Title: Kelch-like family member 26 (Klhl26) in Rattus norvegicus

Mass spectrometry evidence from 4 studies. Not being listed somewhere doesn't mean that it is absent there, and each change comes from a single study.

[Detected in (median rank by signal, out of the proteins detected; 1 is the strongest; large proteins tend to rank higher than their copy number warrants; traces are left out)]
  hippocampus	no. 3700 of 8000 (3 studies, 3300 to 4300)

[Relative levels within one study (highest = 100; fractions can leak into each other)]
  fractions of INS-1E cells: nucleus 100, cytoplasm 21, whole 17, membranes 14

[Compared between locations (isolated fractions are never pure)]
  nucleus vs total lysate [Rattus norvegicus INS-1E cells]: 5.4x higher (n=3)